**livJ Leu/Ile/Val-binding protein in Escherichia coli [P0AD96]**

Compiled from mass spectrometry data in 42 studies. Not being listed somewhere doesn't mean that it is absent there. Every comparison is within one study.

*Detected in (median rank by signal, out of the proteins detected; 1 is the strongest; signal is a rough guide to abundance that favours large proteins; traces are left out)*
  cultured cells  rank 170 of 1600 (33 studies, middle half 49 to 680)
  biofilm  rank 940 of 2100 (2 studies, 660 to 1200)
  cultured cells (Escherichia coli with Escherichia virus T7)  rank 1500 of 2700 (1 study)

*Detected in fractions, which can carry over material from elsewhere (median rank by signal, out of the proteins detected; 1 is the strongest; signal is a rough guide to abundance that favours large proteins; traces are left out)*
  cultured cells, soluble fraction  rank 15 of 2100 (1 study)
  culture medium (Escherichia phage lambda with Escherichia coli)  rank 26 of 1500 (1 study)
  cultured cells, protein aggregates  rank 98 of 2400 (1 study)
  colony biofilm, outer membrane and extracellular matrix  rank 130 of 610 (1 study)

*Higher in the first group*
  Escherichia coli cells; pta mutant vs wild type: 3.3× (n=3)
  Escherichia coli K-12 MG1655 cells grown in MOPS glucose minimal medium; aerobic vs anaerobic growth, wild type: 2.6× (n=3)
  Escherichia coli K-12 cultures grown in LB; carbon starvation (4 h in M9 salts without carbon) vs exponential growth in LB: 30× (n=2)
  Escherichia coli MG1655 cultures grown to mid-log phase; relA spoT double mutant vs wild type: 40× (n=3)
  engineered formatotrophic Escherichia coli K4 strains; K4M* strain vs K4e parental strain: 2.6× (n=3)
  engineered formatotrophic Escherichia coli K4 strains; evolved K4Me1 vs K4e parental strain: 2.5× (n=3)
  engineered formatotrophic Escherichia coli K4 strains; evolved K4Me2 vs K4e parental strain: 2.4× (n=3)

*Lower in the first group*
  Escherichia coli K-12 cells; editing-deficient IleRS vs wild-type IleRS, both with clpB deletion and norvaline added: 1.5× (n=4)
  Escherichia coli K-12 cells; valine added vs no addition, editing-deficient IleRS with clpB deletion: 2× (n=4)
  Escherichia coli K-12 cells; norvaline added vs no addition, editing-deficient IleRS with clpB deletion: 7× (n=4)
  Escherichia coli K-12 cells; valine added vs no addition, editing-deficient IleRS: 2.2× (n=4)
  Escherichia coli K-12 cells; norvaline added vs no addition, editing-deficient IleRS: 6.9× (n=4)
  Escherichia coli K-12 DH5α cells grown in M9LB medium; exponential phase vs lag phase: 1.5× (n=3)
  OOPS interphase (protein-RNA adducts) from UV-cross-linked Escherichia coli K-12 DH5α cells grown in M9LB medium; exponential phase vs lag phase: 2.4× (n=3)
  Escherichia coli ATCC 25922 grown to early stationary phase in Mueller-Hinton broth; nitroxoline-resistant mutant M7 vs wild type: 2.2× (n=4)
  engineered formatotrophic Escherichia coli K4 strains carrying the mevalonate pathway plasmid; evolved K4Me2 vs K4e parental strain, during mevalonate production: 2× (n=4)
  Escherichia coli BW25113 cells grown in M9 minimal medium; glucose plus casamino acids vs glucose only, wild type: 92× (n=3)
  Escherichia coli BW25113 cells grown in M9 minimal medium; glucose plus casamino acids vs glucose only, argR deletion: 150× (n=3)
  Escherichia coli cells grown in M9 minimal medium; glucose plus casamino acids vs glucose only, strain LY177: 110× (n=3)
  Escherichia coli BLR(DE3) cells grown in Luria Bertani broth; stationary phase (22 h) vs exponential phase (3 h): 3.4× (n=5)
  Escherichia coli BW25113 cells grown in Mueller Hinton broth, exponential phase; tolC ybjP double deletion vs wild type, exponential phase: 3× (n=3)
  Escherichia coli BW25113 cells grown in Mueller Hinton broth, stationary phase; tolC ybjP double deletion vs wild type, stationary phase: 3× (n=3)
  soluble fraction of E. coli delta metC cells grown in minimal medium to stationary phase; Resc4 expression vs natural metC expression: 3.7× (n=3)